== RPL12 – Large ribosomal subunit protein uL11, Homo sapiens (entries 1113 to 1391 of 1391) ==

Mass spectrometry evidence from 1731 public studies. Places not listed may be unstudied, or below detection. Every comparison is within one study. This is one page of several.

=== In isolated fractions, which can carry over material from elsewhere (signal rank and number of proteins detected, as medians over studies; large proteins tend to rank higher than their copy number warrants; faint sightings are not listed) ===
virions (Human betaherpesvirus 5 with Homo sapiens) — no. 320 of 2300 (2 studies, 300 to 340)
BEL-1 cells, cell surface — no. 330 of 2300 (1 study)
brain microvascular endothelial cells, extracellular vesicles — no. 270 of 1500 (3 studies, 170 to 320)
mesenchymal stromal cells, extracellular vesicles — no. 320 of 2200 (1 study)
RPMI 8226 cells, cell surface — no. 370 of 2900 (2 studies, 360 to 380)
HaCaT cells, culture medium — no. 240 of 1200 (2 studies, 170 to 320)
COLO 205 cells, extracellular vesicles — no. 320 of 2100 (1 study)
RS4;11 cells, cell surface — no. 360 of 2600 (1 study)
lung, soluble fraction — no. 340 of 2300 (1 study)
HepaRG cells, culture medium — no. 180 of 640 (1 study)
MM.1S cells, cell surface — no. 390 of 2900 (1 study)
pancreatic cancer stem cells, culture medium — no. 270 of 1400 (1 study)
lung adenocarcinoma cell lines, membranes — no. 340 of 2200 (1 study)
liver, low-speed pellet — no. 450 of 3600 (1 study)
HL-60 cells, nucleus — no. 300 of 1600 (2 studies, 280 to 320)
dental pulp stem cells, culture medium — no. 360 of 2300 (1 study)
umbilical vein endothelial cells, mitochondria — no. 400 of 2900 (1 study)
SK-BR-3 cells, membranes — no. 370 of 2500 (1 study)
HIPEC cells, extracellular vesicles — no. 360 of 2200 (1 study)
MDA-MB-231 cells, extracellular vesicles — no. 340 of 2000 (4 studies, 210 to 610)
NCI-H358 tumoroids, extracellular matrix extract — no. 390 of 2500 (1 study)
breast cancer bone metastatic cells, Dact1 condensates — no. 250 of 1100 (1 study)
iPSC-derived motor neurons, synaptosomes — no. 450 of 3300 (1 study)
HT-29 cells, extracellular vesicles — no. 380 of 2300 (1 study)
HEK293T cells, extracellular vesicles — no. 380 of 2300 (4 studies, 240 to 680)
circulating angiogenic cells, culture medium — no. 270 of 1100 (1 study)
C91/PL cells, virions (Homo sapiens with Human T-lymphotropic virus 1) — no. 360 of 2100 (1 study)
pancreatic cancer cells, culture medium — no. 290 of 1300 (1 study)
pancreatic cancer cell lines, culture medium — no. 520 of 4100 (1 study)
PLB-985 cells, extracellular vesicles (Homo sapiens with Aspergillus fumigatus) — no. 320 of 1500 (1 study)
SUP-B15 cells, cell surface — no. 390 of 2300 (1 study)
liver, RIPA-soluble fraction — no. 380 of 2200 (1 study)
ARH-77 cells, cell surface — no. 400 of 2500 (1 study)
SEM cells, cell surface — no. 400 of 2400 (1 study)
REH cells, cell surface — no. 390 of 2300 (1 study)
K562 cells, mitochondria — no. 460 of 3100 (1 study)
skin, cellular extract — no. 320 of 1500 (1 study)
PLB-985 cells, extracellular vesicles — no. 320 of 1500 (1 study)
MHCC97L cells, culture medium — no. 280 of 1100 (1 study)
MCF10A cells, extracellular vesicles — no. 380 of 2100 (1 study)
THP-1 macrophages, culture medium — no. 260 of 970 (3 studies, 86 to 300)
retina, lysis buffer extract — no. 560 of 4400 (1 study)
monocyte-derived macrophages, cell surface — no. 260 of 890 (1 study)
U2OS cells, SDS-insoluble fraction — no. 270 of 1000 (1 study)
Jurkat cells, nucleus — no. 380 of 1900 (1 study)
aorta, whole extract — no. 390 of 2000 (1 study)
trophectoderm stem cells, extracellular vesicles — no. 420 of 2300 (1 study)
stem cells from human exfoliated deciduous teeth, culture medium — no. 400 of 2100 (1 study)
SH-SY5Y cells, cell surface — no. 420 of 2300 (1 study)
MIA PaCa-2 cells, culture medium — no. 450 of 2600 (2 studies, 430 to 460)
colorectal cancer organoids, culture medium — no. 540 of 3700 (1 study)
PANC-1 cells, culture medium — no. 420 of 2200 (2 studies, 400 to 440)
lung cancer cell lines, culture medium — no. 580 of 4100 (1 study)
HS-5 cells, culture medium — no. 390 of 1900 (1 study)
colorectal cancer cell lines, culture medium — no. 580 of 4100 (1 study)
HepG2 cells, culture medium — no. 300 of 1100 (1 study)
MOLM-14 cells, extracellular vesicles — no. 480 of 2800 (1 study)
HPDE cells, culture medium — no. 410 of 2000 (1 study)
U2OS cells, chromatin — no. 560 of 3600 (2 studies, 150 to 970)
keratinocytes, integrin adhesion complexes — no. 360 of 1500 (1 study)
PC-3 cells, extracellular vesicles — no. 570 of 3600 (1 study)
REH cells, nucleus — no. 350 of 1400 (1 study)
glioblastoma cells, culture medium — no. 460 of 2300 (2 studies, 400 to 520)
MDA-MB-231 cells, culture medium — no. 460 of 2300 (4 studies, 150 to 760)
umbilical vein endothelial cells, mitochondria (Homo sapiens with Acinetobacter baumannii) — no. 490 of 2600 (1 study)
RL95-2 cells, extracellular vesicles — no. 370 of 1400 (1 study)
HEK293T cells, mitochondria — no. 520 of 2800 (3 studies, 340 to 610)
ARPE-19 cells, late endosomes — no. 490 of 2400 (1 study)
cancer-associated fibroblasts, culture medium — no. 640 of 4100 (1 study)
H1975 cells, culture medium — no. 350 of 1200 (1 study)
TOM-1 cells, cell surface — no. 490 of 2300 (1 study)
spinal cord, synaptoneurosomes — no. 760 of 5500 (1 study)
PC-3 cells, membranes — no. 690 of 4600 (1 study)
keratinocytes, culture medium — no. 380 of 1400 (2 studies, 270 to 480)
AsPC-1 cells, culture medium — no. 380 of 1300 (1 study)
primary NK cells, extracellular vesicles — no. 430 of 1700 (1 study)
iPSC-derived cardiomyocytes, culture medium — no. 400 of 1500 (1 study)
AGS cells, extracellular vesicles — no. 390 of 1400 (1 study)
AGS cells, extracellular vesicles (Homo sapiens with Helicobacter pylori) — no. 410 of 1600 (1 study)
SU-DHL-5 cells, chromatin — no. 650 of 3400 (1 study)
LoVo cells, extracellular vesicles — no. 490 of 2000 (1 study)
breast adipose tissue, extracellular vesicles — no. 530 of 2300 (1 study)
fibroblasts, nucleus (Homo sapiens with Murine respirovirus) — no. 930 of 6600 (1 study)
fibroblasts, nucleus — no. 940 of 6600 (1 study)
adipocytes, culture medium — no. 460 of 1600 (1 study)
KM12L4a cells, culture medium — no. 620 of 2700 (1 study)
MDA-MB-468 cells, culture medium — no. 580 of 2400 (1 study)
bronchial epithelial cells, mucus — no. 750 of 4000 (1 study)
BEAS-2B cells, nucleus — no. 710 of 3600 (1 study)
fetal cortex cerebroids, soluble ECM fraction — no. 640 of 2800 (1 study)
HBEC34-KT cells, culture medium — no. 860 of 5000 (1 study)
LAPC-4 cells, extracellular vesicles — no. 950 of 5600 (1 study)
SH-SY5Y cells, mitochondria — no. 700 of 3000 (1 study)
U2OS cells, mitochondria — no. 600 of 2100 (1 study)
3D bone model, culture medium — no. 650 of 2300 (1 study)
amniotic fluid, extracellular vesicles — no. 880 of 4100 (2 studies, 820 to 940)
IMR-90 cells, soluble fraction — no. 1200 of 7100 (1 study)
nasal epithelial cells, mucus — no. 880 of 4000 (1 study)
pancreatic cancer cell lines, cell surface — no. 840 of 3600 (1 study)
Huh7 cells, cytoplasm — no. 1100 of 5700 (1 study)
iPSC-derived cortical neurons, insoluble fraction — no. 820 of 3200 (1 study)
naive pluripotent stem cells, chromatin — no. 1100 of 5600 (1 study)
Huh7 cells, nucleus — no. 950 of 4200 (1 study)
retinal pigment epithelium, mitochondria-enriched fraction — no. 980 of 4100 (1 study)
brain white matter, myelin — no. 1100 of 4600 (1 study)
retina, RIPA buffer extract — no. 1100 of 4600 (1 study)
fibroblasts, cytosol — no. 1500 of 6100 (1 study)
fibroblasts, cytosol (Homo sapiens with Murine respirovirus) — no. 1600 of 5900 (1 study)

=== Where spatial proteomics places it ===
ribosome — Flp-In 293 cells, U2OS cells, SGBS adipocytes, THP-1 cells, iNeurons, CFBE41o- cells

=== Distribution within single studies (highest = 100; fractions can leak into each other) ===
induced pluripotent stem cells 100, neural progenitor cells 61, cortical neurons 42
hepatocytes 100, hepatic stellate cells 64, liver sinusoidal endothelial cells 53, Kupffer cells 39
OCI-AML5 cells 100, OCI-AML2 cells 94, SD-1 cells 89, MOLM-13 cells 87, down to SET-2 cells 36
SU.86.86 cells 100, KYSE-270 cells 76, TT cells 55, COR-L24 cells 45
PNT2 cells membranes 100, SK-BR-3 cells membranes 69, Caco-2 cells membranes 29
fractions of trophectoderm stem cells: nanovesicles 100, whole 76, extracellular vesicles 28
vertebra 100, skull 57, pelvis 48
AsPC-1 cells 100, Panc 10.05 cells 77, SW1990 cells 66, PANC-1 cells 60, down to MIA PaCa-2 cells 41
pancreatic stellate cells 100, PANC-1 and stellate cell co-culture 14, PANC-1 cells 11
pancreatic stellate cells 100, PANC-1 cells 26, PANC-1 and stellate cell co-culture 22
bone marrow reticulocytes 100, reticulocytes 89
fractions of HEK293T cells: REEP5-positive ER membrane vesicles 100, microsomes 75, whole 18
fractions of HEK293T cells: microsomes 100, SEC61b-positive ER membrane vesicles 19, whole 12
fractions of MDA-MB-231 cells: blebbisomes 100, large extracellular vesicles 83, motile vesicles 38, small extracellular vesicles 33

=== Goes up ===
vemurafenib (24 h) vs untreated [human A375 melanoma cells]: 1.5× (n=3)
EBV infection (2 days) vs uninfected [primary B cells isolated from human peripheral blood and cultured]: 1.8× (n=3)
EBV infection (4 days) vs uninfected [primary B cells isolated from human peripheral blood and cultured]: 1.7× (n=3)
EBV infection (7 days) vs uninfected [primary B cells isolated from human peripheral blood and cultured]: 1.8× (n=3)
EBV infection (14 days) vs uninfected [primary B cells isolated from human peripheral blood and cultured]: 1.6× (n=3)
7 days storage vs immediate processing, citrate tube [large extracellular vesicles isolated from blood plasma of healthy adults]: quantified only in Citrate 7 d (n=3)
MG132 vs DMSO in cysteine-free medium [human HEK293T cells]: 1.7× (n=4)
5 µM tebufenpyrad (24 h) vs DMSO solvent control [culture medium of differentiated human HepaRG cells]: 4.3× (n=3)
10 µM tebufenpyrad (24 h) vs DMSO solvent control [culture medium of differentiated human HepaRG cells]: 3.4× (n=3)
HNF4A DNA-binding domain deletion vs wild type, at day 16 [immature hepatocytes (day 16 of differentiation) derived from human embryonic stem cells]: 1.5× (n=4)
vaccinia virus infection (18 h) vs mock [human HFFF-TERT fibroblasts, cell-surface glycoprotein enrichment]: 1.8× (n=2)
MERS-CoV infection (24 h) vs mock [human Huh7 hepatoma cells]: 1.4× (n=3)
5 uM alpha-amanitin (24 h) vs DMSO control [secretome (conditioned medium) of human Huh-7 cells]: 1.4× (n=2)
ATG12 knockout vs wild type [day-12 induced neurons derived from human H9 embryonic stem cells]: 4.5× (n=3)
JC polyomavirus infection (day 14) vs mock infection [small extracellular vesicles from the supernatant of human iPSC-derived astrocytes]: 1.8× (n=4)
JC polyomavirus infection (day 21) vs mock infection [small extracellular vesicles from the supernatant of human iPSC-derived astrocytes]: 2.2× (n=4)
TNFα and IL-1β stimulation (14 days) vs unstimulated [small extracellular vesicles from the supernatant of human iPSC-derived astrocytes]: 1.7× (n=5)
heat shock (1 h recovery) vs mock shock [NP-40-soluble proteins of human K562 cells]: 1.4× (n=3)
severe alcohol-related hepatitis vs healthy liver [RIPA-insoluble protein fraction of human liver tissue]: 1.6× (n=11)
lung adenocarcinoma vs matched adjacent normal lung [surgically resected lung tissue from lung adenocarcinoma patients]: 1.5× (n=22)
formalin-fixed paraffin-embedded vs fresh frozen preservation [WHO grade I meningioma tumour tissue from patients]: 2× (n=8)
crenolanib vs PDGFB [conditioned medium of human pancreatic stellate cells]: 1.6× (n=3)
48 h after enzymatic dissociation vs undissociated monolayer [human induced pluripotent stem cell-derived retinal pigment epithelium monolayers]: 1.4× (n=3)
7 days after wounding vs 1 day after wounding [full-thickness skin biopsies from leg wounds of healthy older adults]: 1.4× (n=14)
type B3 thymoma vs type A thymoma [human thymus tissue]: 2.7× (n=5)

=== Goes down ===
ITM2B knockdown vs control [migrasomes purified from human 786-O renal carcinoma cells]: 2.3× (n=3)
prototypic OROV BeAn infection vs mock [brain organoids derived from human induced pluripotent stem cells]: 2.4× (n=3)
novel reassortant OROV infection vs mock [brain organoids derived from human induced pluripotent stem cells]: 1.8× (n=3)
TWS119 (7 µmol/L) vs DMSO [chronically stimulated human primary CD8+ T cells expanded in culture]: 5.1× (n=3)
day 25 vs day 0 of differentiation [human cerebral organoids derived from stem cells]: 1.4× (n=4)
day 43 vs day 0 of differentiation [human cerebral organoids derived from stem cells]: 1.4× (n=4)
day 70 vs day 0 of differentiation [human cerebral organoids derived from stem cells]: 1.7× (n=4)
day 120 vs day 0 of differentiation [human cerebral organoids derived from stem cells]: 1.8× (n=4)
wild-type anastellin (30 µM, 24 h) vs untreated [conditioned basal media from primary human coronary artery smooth muscle cells]: quantified only in control (n=3)
L37AY40A mutant anastellin (30 µM, 24 h) vs untreated [conditioned basal media from primary human coronary artery smooth muscle cells]: 9.9× (n=3)
cortical organoids (IDMA medium) vs undifferentiated iPSCs [10-week cortical organoids differentiated from human induced pluripotent stem cells vs human induced pluripotent stem cells (UCLiOO017-A-1 line)]: 2× (n=3)
cortical organoids (BrainPhys medium) vs undifferentiated iPSCs [10-week cortical organoids differentiated from human induced pluripotent stem cells vs human induced pluripotent stem cells (UCLiOO017-A-1 line)]: 1.8× (n=3)
60 days of differentiation vs undifferentiated stem cells [human neocortex-derived neuroepithelial stem cell cultures]: 1.8× (n=3)
90 days of differentiation vs undifferentiated stem cells [human neocortex-derived neuroepithelial stem cell cultures]: 1.9× (n=3)
120 days of differentiation vs undifferentiated stem cells [human neocortex-derived neuroepithelial stem cell cultures]: 1.5× (n=2)
embryoid body differentiation vs undifferentiated stem cells [embryoid bodies differentiated from human H9 embryonic stem cells vs human H9 embryonic stem cells]: 1.3× (n=3)
embryoid body differentiation vs undifferentiated stem cells [embryoid bodies differentiated from human HS980 embryonic stem cells vs human HS980 embryonic stem cells]: 1.3× (n=3)
neoplastic parenchyma vs histologically healthy acinar parenchyma [microdissected parenchymal regions of pancreas from pancreatic ductal adenocarcinoma patients]: 3.1× (n=9)
heat shock vs control [crude chromatin fraction of human HEK293 cells]: 1.9× (n=3)
LYSET knockout vs wild type [lysosomes purified from human HEK293T cells]: 1.6× (n=3)
day 11 vs day 7 of culture [human hematopoietic stem cells cultured ex vivo]: 1.9× (n=4)
day 12 of hepatogenic differentiation vs day 0 undifferentiated [human induced pluripotent stem cells undergoing hepatogenic differentiation]: 2× (n=4)
day 12 of HC3X differentiation vs day 0 undifferentiated [human induced pluripotent stem cells undergoing hepatogenic differentiation]: 2.3× (n=4)
day 20 of HC3X differentiation vs day 0 undifferentiated [human induced pluripotent stem cells undergoing hepatogenic differentiation]: 2.4× (n=4)
HK83 Δtle5 Δglh vs wild-type HK83, both with A. actinomycetemcomitans JP2 [immortalized human gingival keratinocyte HGEK-16 cells]: 1.9× (n=6)
25 µM mitragynine (24 h) vs DMSO vehicle [human HT-29 colorectal adenocarcinoma cells]: 2× (n=5)
50 µM mitragynine (24 h) vs DMSO vehicle [human HT-29 colorectal adenocarcinoma cells]: 2.3× (n=5)
ionizing radiation-induced senescence vs proliferating cells [human hTERT RPE-1 retinal pigment epithelial cells]: 1.6× (n=4)
day 7 vs day 0 of differentiation [human imBMEP-A immortalized bone marrow erythroid progenitor cells]: 2.8× (n=8)
Ngn2-induced neurons (18 days) vs hiPSCs [human hiPSC-derived Ngn2-induced neurons vs human hiPSCs]: 6.2× (n=2)
differentiation time point 10 vs time point 1 [human iPSC-derived NGN2-induced glutamatergic neurons]: 2.6× (n=2)
day 4 vs day 0 of neuronal differentiation [H9 human embryonic stem cells differentiating into induced neurons by NGN2 induction]: 1.6× (n=2)
day 6 vs day 0 of neuronal differentiation [H9 human embryonic stem cells differentiating into induced neurons by NGN2 induction]: 1.9× (n=2)
day 8 vs day 0 of neuronal differentiation [H9 human embryonic stem cells differentiating into induced neurons by NGN2 induction]: 1.6× (n=2)
day 10 vs day 0 of neuronal differentiation [H9 human embryonic stem cells differentiating into induced neurons by NGN2 induction]: 1.6× (n=2)
day 12 vs day 0 of neuronal differentiation [H9 human embryonic stem cells differentiating into induced neurons by NGN2 induction]: 1.9× (n=2)
9 days of differentiation vs undifferentiated iPSCs [human iPSC-derived NGN2-induced glial-free excitatory neurons (igNeurons) differentiated from iPSCs]: 2.7× (n=3)
day 40 neurons vs undifferentiated iPSCs [human iPSC-derived NGN2-induced glial-free excitatory neurons (igNeurons) differentiated from iPSCs]: 5.2× (n=3)
day 7 of neuronal induction vs undifferentiated iPSCs [human iPSC-derived cells carrying doxycycline-inducible NGN2, cultured feeder-free]: 2.5× (n=3)
day 14 of neuronal induction vs undifferentiated iPSCs [human iPSC-derived cells carrying doxycycline-inducible NGN2, cultured feeder-free]: 2.9× (n=3)
day 60 vs day 5 of maturation, wild type [human iPSC-derived cardiomyocytes]: 2.1× (n=3)
day 60 vs day 5 of maturation, cTnC D65A mutant [human iPSC-derived cardiomyocytes]: 2.9× (n=3)
day 17 of differentiation vs day 0 [human induced pluripotent stem cells differentiated into keratinocytes in culture]: 1.7× (n=5)
day 3 of neuronal differentiation vs undifferentiated iPSCs [human KOLF2.1J iPSCs differentiated into neurons in culture]: 1.7× (n=5)
day 7 of neuronal differentiation vs undifferentiated iPSCs [human KOLF2.1J iPSCs differentiated into neurons in culture]: 2.2× (n=5)
day 10 of neuronal differentiation vs undifferentiated iPSCs [human KOLF2.1J iPSCs differentiated into neurons in culture]: 2.2× (n=5)
day 14 of neuronal differentiation vs undifferentiated iPSCs [human KOLF2.1J iPSCs differentiated into neurons in culture]: 2.5× (n=5); this study has 2 more such comparisons
day 5 vs day 0 of doxycycline-induced NGN3 differentiation [human NGN3-inducible iPSC-derived neurons (NGN3m line) differentiated in culture]: 1.9× (n=3)
day 11 of differentiation vs day 0 iPSCs [human Ff-I01 iPSCs differentiated into hepatocyte-like cells in 2D culture]: 1.3× (n=3)
day 13 of differentiation vs day 0 iPSCs [human Ff-I01 iPSCs differentiated into hepatocyte-like cells in 2D culture]: 1.4× (n=3)
apical-out suspension culture vs Matrigel culture, both in differentiation medium for 6 days [human jejunal enteroids derived from adult stem cells]: 1.6× (n=4)
differentiation day 1 (24 h) vs proliferating myoblasts (day -1) [immortalized human KM155C25 skeletal muscle satellite cells]: 1.3× (n=3)
day 15 of differentiation vs day 0, wild type [human LUHMES cells differentiated towards neurons in culture]: 2.5× (n=3)
palbociclib (7 days) vs DMSO, in serum-containing medium [human MDA-MB-231 breast cancer cells]: 1.6× (n=2)
MDA-MB-231 triple-negative breast cancer cells vs non-tumorigenic MCF-10A cells [human MDA-MB-231 breast cancer cells vs human MCF-10A breast epithelial cells]: 1.5× (n=9)
differentiation time point 10 vs time point 1 [human iPSC-derived patterned motor neurons]: 3× (n=2)
neural progenitor cells vs pluripotent stem cells [neural progenitor cells differentiated from human induced pluripotent stem cells vs human induced pluripotent stem cells]: 1.6× (n=6)
day 21 neural stem cells vs day 0 iPSCs [3D neural stem cell spheroids derived from human SBAD2 iPSCs by neural induction vs human SBAD2 induced pluripotent stem cells]: 1.9× (n=5)
pancreatoblastoma vs normal [formalin-fixed paraffin-embedded pancreas tissue from people]: 1.6× (n=9)
pancreatic ductal adenocarcinoma vs normal [formalin-fixed paraffin-embedded pancreas tissue from people]: 2.7× (n=9)
5 uM brequinar (24 h) vs DMSO [human PaTu-8902 pancreatic cancer cells]: 1.4× (n=3)
500 nM brequinar (7 days) vs DMSO [human PaTu-8902 pancreatic cancer cells]: 1.6× (n=3)
5 uM brequinar (7 days) vs DMSO [human PaTu-8902 pancreatic cancer cells]: 2.3× (n=3)
5 uM brequinar (24 h) vs DMSO [human PaTu-8988T pancreatic cancer cells]: 1.4× (n=3)
prostate cancer (all five grades pooled) vs benign prostatic hyperplasia [prostate tissue from men after radical prostatectomy]: 3.5× (n=5)
METTL1 knockout vs control [human prostate cancer cell line clones edited with CRISPR-Cas9]: 1.9× (n=8)
day 3 vs day 0 of neuronal induction, 2D culture [human ReNcell neural stem cells differentiated into neurons]: 1.4× (n=2)
day 8 vs day 0 of neuronal induction, 2D culture [human ReNcell neural stem cells differentiated into neurons]: 1.7× (n=2)
day 18 vs day 0 of neuronal induction, 2D culture [human ReNcell neural stem cells differentiated into neurons]: 1.6× (n=2)
differentiated vs undifferentiated, wild type [human SH-SY5Y neuroblastoma cells]: 1.9× (n=3)
oxaliplatin vs untreated, both with OGT knockdown [human SW620 colorectal cancer cells]: 2.2× (n=3)
DON vs untreated [human U1 promonocytic cells latently infected with HIV-1]: 1.4× (n=3)
DON plus prostratin vs untreated [human U1 promonocytic cells latently infected with HIV-1]: 1.5× (n=3)
temozolomide for 6 days vs untreated [human U251 glioblastoma cells under continuous temozolomide treatment]: 2.4× (n=5)
DON vs untreated [human U937 promonocytic cells]: 1.4× (n=3)
DON plus prostratin vs untreated [human U937 promonocytic cells]: 1.4× (n=3)
reconditioning with whole blood vs decellularized [tissue-engineered human veins]: 1.6× (n=15)
aging vs control [human WI-38 fibroblast cells]: 1.5×

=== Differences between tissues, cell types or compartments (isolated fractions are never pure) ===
anion exchange late peak vs protein extract [guanidine-HCl extracts of thoracic aortic aneurysm tissue from patients]: 1.9× lower (n=4)
P1 subpopulation vs unfractionated bulk sEVs [Homo sapiens cardiac progenitor cells extracellular vesicles]: 2.2× lower (n=4)
nucleus vs cytosol, resting cells [Homo sapiens CD4+ T cells]: 2.1× lower (n=3)
membrane/organelle fraction vs cytosol, resting cells [Homo sapiens CD4+ T cells]: 1.8× lower (n=3)
isolated cerebral vessels vs bulk cortical tissue [cortical brain tissue of healthy adult humans]: 2.7× higher (n=4)
nucleus vs cytoplasm in mock-infected cells [Homo sapiens cultured cells]: 3× higher (n=4)
fibroblasts vs iPSCs [Homo sapiens]: 1.3× lower (n=3)
foreskin fibroblasts vs HS980 embryonic stem cells [Homo sapiens]: 1.3× lower (n=3)
nuclear fraction vs cytoplasmic fraction [Homo sapiens HEK293F cells]: 1.7× lower (n=4)
microsomes vs cell lysate [human HEK293T cells expressing cleavable epitope-tagged REEP5]: 4.1× higher (n=3)
microsomes vs cell lysate [human HEK293T cells expressing cleavable epitope-tagged SEC61b]: 8.3× higher (n=3)
neurites vs somata, wild-type ZNF804A [Homo sapiens iPSC-derived cortical neurons]: 2× lower (n=5)
liver sinusoidal endothelial cells vs hepatocytes [Homo sapiens]: 1.9× lower (n=3)
low-density vs normal-density neutrophils, both from G-CSF-treated donors [Homo sapiens]: 2.9× higher (n=6)
low-density vs normal-density neutrophils, both after surgery [Homo sapiens]: 3.6× higher (n=4)
extracellular vesicle fraction vs soluble factor fraction [serum-free conditioned medium of human MRC5 lung fibroblasts]: 4.7× lower (n=5)
islets vs exocrine tissue, non-pregnant [Homo sapiens]: 2.5× lower (n=6)
large EVs vs small EVs, both from non-demented controls [Homo sapiens prefrontal cortex]: quantified only in control small EVs (n=3, technical repeats)
type II vs type I fibers, before training [Homo sapiens skeletal muscle]: 1.7× higher (n=12)
skull vs vertebra [Homo sapiens]: 1.7× lower (n=15)
small extracellular vesicles vs cell lysate [human SW480 colorectal cancer cells]: 5.3× lower (n=3)
large extracellular vesicles vs cell lysate [human SW480 colorectal cancer cells]: 2.7× lower (n=3)
small membrane-bound remnants vs cell lysate [human SW480 colorectal cancer cells]: 1.7× lower (n=3)
small extracellular vesicles vs cell lysate [human SW620 colorectal cancer cells]: 13× lower (n=3)
large extracellular vesicles vs cell lysate [human SW620 colorectal cancer cells]: 4.1× lower (n=3)
small membrane-bound remnants vs cell lysate [human SW620 colorectal cancer cells]: 1.8× lower (n=3)
extracellular vesicles vs whole cell lysate [Homo sapiens trophectoderm stem cells]: 2.3× lower (n=6)

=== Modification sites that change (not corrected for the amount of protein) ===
K4 acetylation (P30050): KANSL2 knockout vs wild type [human JJN3 multiple myeloma cells]: 1.4× higher (n=4)
K48 ubiquitylation (diGly remnant) (P30050): azacytidine (4 h) vs cytidine (4 h) [human HAP1 cells]: 3.9× higher (n=3)
K48 ubiquitination (diGly remnant on lysine) (P30050): CCNF knockout vs wild type [human SH-SY5Y cells]: 3.9× lower (n=4)
K83 ubiquitination (diGly remnant on lysine) (P30050): CCNF knockout vs wild type [human SH-SY5Y cells]: 2.8× lower (n=4)
S101 phosphorylation (P30050): 10% serum (10 min) vs untreated [human DLD-1 cells]: 2.2× lower (n=4)
S101 phosphorylation (P30050): 10% serum (10 min) vs untreated [human ML-1 cells]: 1.9× lower (n=4)
S126 phosphorylation (P30050): PIM3 overexpression vs control [human liver cancer cells]: 1.6× higher (n=3)
S126 phosphorylation (P30050): USP7 inhibitor (4 h) vs untreated [human retinal pigment epithelial cells]: 2.1× higher (n=2)
S126 phosphorylation (P30050): okadaic acid vs untreated [human retinal pigment epithelial cells]: 1.5× lower (n=3)
S38 phosphorylation (P30050): hypoxia and glucose deprivation vs normoxia and glucose-replete [human 5637 bladder cancer cells]: 3.7× lower (n=3)
S38 phosphorylation (P30050): MRTX1257 (24 h) vs DMSO [human NCI-H358 lung cancer cells]: 2.2× lower (n=4)
S38 phosphorylation (P30050): MRTX1257 (72 h) vs DMSO [human NCI-H358 lung cancer cells]: 2.1× higher (n=4)
S38 phosphorylation (P30050): Salmonella infection (30 min) vs uninfected [human HCT116 cells]: 2.7× lower (n=3)
S38 phosphorylation (P30050): Salmonella infection (2 h) vs uninfected [human HCT116 cells]: 2.3× lower (n=3)
S38 phosphorylation (P30050): MRTX1257 (24 h) vs DMSO [human MIA PaCa-2 pancreatic cancer cells]: 1.4× lower (n=4)
S38 phosphorylation (P30050): cisplatin for 24 h vs untreated, V5 control cells [human OVCAR5 ovarian cancer cells]: quantified only in V5 untreated (n=4)
S38 phosphorylation (P30050): vvDD-IL2 vaccinia virus infection vs mock [human PANC-1 pancreatic carcinoma cells]: 1.5× lower (n=4)
S38 phosphorylation (P30050): okadaic acid vs untreated [human retinal pigment epithelial cells]: 2× lower (n=3)
S38 phosphorylation (P30050): DYRK1B-SFB overexpression (doxycycline, 36 h) vs DYRK1B control line [human RPE1 epithelial cells]: 3.5× lower (n=2)
S38 phosphorylation (P30050): DYRK1A(WT)-SFB overexpression vs parental [human RPE-1 retinal pigment epithelial cells]: 5.4× lower (n=4)
S38 phosphorylation (P30050): kinase-dead DYRK1A(K188R)-SFB vs wild-type DYRK1A-SFB overexpression [human RPE-1 retinal pigment epithelial cells]: 5.3× higher (n=4)
S38 phosphorylation (P30050): differentiated adipocytes (solvent) vs preadipocytes [differentiated human SGBS adipocytes at day 12 vs human SGBS preadipocytes]: quantified only in preadipocytes (n=4)
S38 phosphorylation (P30050): 8 days vs 0 min of differentiation [human pluripotent stem cells differentiating into cerebral organoids]: 1.8× lower (n=4)
S38 phosphorylation (P30050): MRTX1257 (24 h) vs DMSO [human SW837 colorectal cancer cells]: 1.9× lower (n=4)
S38 phosphorylation (P30050): 10 µM ALGERNON (72 h) vs untreated [human U251 glioblastoma cells]: 2.3× higher (n=4)
T128 phosphorylation (P30050): MRTX1257 (24 h) vs DMSO [human MIA PaCa-2 pancreatic cancer cells]: 1.5× higher (n=4)